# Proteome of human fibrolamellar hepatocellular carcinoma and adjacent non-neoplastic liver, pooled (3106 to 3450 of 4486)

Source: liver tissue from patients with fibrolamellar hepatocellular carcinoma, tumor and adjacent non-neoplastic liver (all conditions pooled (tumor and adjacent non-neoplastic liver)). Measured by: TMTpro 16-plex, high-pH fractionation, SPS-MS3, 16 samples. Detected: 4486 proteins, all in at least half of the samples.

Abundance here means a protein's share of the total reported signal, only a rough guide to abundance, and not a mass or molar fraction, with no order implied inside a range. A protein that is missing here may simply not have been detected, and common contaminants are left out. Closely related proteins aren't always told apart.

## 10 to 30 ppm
- AAK1
- ABCB10
- ABCC3
- ABHD11
- ABHD2
- ABHD6
- ABLIM3
- ACOT4
- ACTL6A
- ACY3
- AGPAT5
- AIFM2
- AKT1
- ALG1
- ALYREF
- ANKHD1/ANKRD17
- APBB1IP
- APOA5
- APOO
- ARFGAP1
- ARFGEF1
- ARFIP1
- ARG2
- ARGLU1
- ARL2BP
- ARMC6
- ASDURF
- ASH2L
- ASPSCR1
- ATP11C
- ATP5IF1
- ATP5MK
- B4GALT1
- BAG5
- BAIAP2
- BET1
- C1orf50
- C1RL
- CA5A
- CADPS2
- CARS2
- CASP6
- CC2D1B
- CCDC50
- CD44
- CDC16
- CEBPZ
- CENPV
- CERT1
- CETN2
- CFAP20
- CHCHD2/CHCHD2P9
- CHERP
- CHURC1
- CLTB
- CNOT9
- COG7
- COL4A1/COL4A5
- COL5A1
- COLEC11
- COMMD4
- COMTD1
- COQ7
- COX19
- CREB1/ATF1
- CRELD1
- CRNKL1
- CRYAB
- CTPS2
- CTSL
- CWF19L1
- CYP2J2
- D2HGDH
- DBN1
- DCTN6
- DDC
- DHX16
- DHX30
- DIP2B
- DNAH10
- DNAH2
- DNAJB2
- DNAJC1
- DPP4
- DSG2
- EIF2B2
- EIF2B4
- ELAC2
- ELMO2
- EMC2
- EMC8
- ENAH
- ENOPH1
- ENPP1
- ENTPD1
- ESRP2
- EVL
- EXOC6B
- F10
- F5
- FCN3
- FEN1
- FGD4
- FIBP
- FPGT
- GATB
- GBP4
- GCA
- GCH1
- GIPC1
- GIT2
- GJB1
- GNB4
- GRB14
- GSPT2
- GSTM4
- GSTT2B/GSTT2
- HACD2
- HLA-B
- HMGN1
- HMGN2
- HSCB
- IDH3G
- IDNK
- IFIT5
- IFT25
- IFT27
- IGFBP1
- IGHV5-51
- IGKV1-33/IGKV1D-33
- IGKV1D-39/IGKV1-39/IGKV1-12/…
- IGKV3-20
- IGLV3-10
- INPP1
- INPP5D
- INPP5K
- INSR
- IPO11
- ISCU
- ITCH
- ITGAM
- KCTD21
- KDSR
- KIFBP
- KNTC1
- KPNA4
- LAD1
- LAMA2
- LAMTOR2
- LIN7C
- LMF2
- LPA
- LSM14A
- LSM7/CASKIN2
- LTBP1
- LTN1
- MAGT1
- MAN1B1
- MANBA
- MAP3K20
- MAPK3
- MARCKSL1
- MBOAT7
- MCAT
- MECP2
- METTL13
- METTL3
- MICAL1
- MID1
- MMRN2
- MOCS3
- MPP1
- MRPL15
- MRPL20
- MRPL22
- MRPL3
- MRPL37
- MRPL47
- MRPL49
- MRPL9
- MRPS15
- MRPS2
- MRPS30
- MRPS31
- MRPS6
- MRTO4
- MTA2
- MTRES1
- MTSS1
- MXRA7
- NAAA
- NADSYN1
- NAGA
- NAT1
- NBN
- NCBP1
- NDRG3
- NDUFA11
- NDUFA6
- NDUFB7
- NDUFB8
- NEXN
- NFIC
- NFKB2
- NGLY1
- NQO1
- NSUN4
- NTPCR
- NUFIP2
- NUP153
- NUP214
- OGFR
- OSBPL11
- OVCA2
- PALMD
- PAPOLA
- PARP10
- PARS2
- PCM1
- PCNP
- PDPK2P/PDPK1
- PELP1
- PES1
- PEX1
- PGM2L1
- PGP
- PIGT
- PIN1
- PKN2
- PLA2G2A
- PMVK
- POGLUT1
- PPIG
- PPIL4
- PPM1B
- PPOX
- PPP1R12B
- PPP3R1
- PPP4R2
- PRKAB1
- PRKRA
- PRPF3
- PSMF1
- PSMG3
- PUM3
- RAB4B
- RAB8A
- RABEP1
- RABGGTB
- RABL3
- RBBP5
- RBBP6
- RBP7
- RBPMS
- RCN3
- RDH14
- RELA
- RGS12
- RINT1
- RPP40
- RRAS2
- RTF1
- RTN4IP1
- RUSF1
- RWDD1
- S100A12
- SCYL2
- SDAD1
- SDC1
- SERPINA5
- SH2D4A
- SH3BGRL3
- SHOC2
- SIL1
- SLC22A1
- SLC25A42
- SLC35A4
- SLC44A2
- SLFN5
- SMAD2/SMAD9/SMAD3
- SMAP1
- SMARCE1
- SMCHD1
- SMOC1
- SNRPB2
- SNTB2
- SPART
- SPECC1
- SRA1
- SRP19
- SRSF11
- SSR4
- STAM
- STK26
- STK38
- SUGCT
- SUPT6H
- SYNE1
- SYNPO
- TAPT1
- TBC1D17
- TBCB
- THOC6
- TIMM50
- TINAGL1
- TIPRL
- TLCD4
- TMBIM1
- TMEM135
- TMEM192
- TMOD2
- TMX2
- TOLLIP
- TOMM40L
- TOR3A
- TPD52L1
- TRA2A
- TRIP4
- TRMT1L
- TSR1
- TTC27
- TTC36
- TTN
- TYSND1
- UBXN4
- UCHL3
- UQCRH/UQCRHL
- USP4
- VIPAS39
- VPS28
- VPS45
- VPS50
- VPS51
- WASHC3
- WDR36
- WDR5
- WDR75
- WIPI2
- WWOX
- YLPM1
- ZC3HC1
- ZFYVE16
- ZNF638
- ZNRD2
- ZPR1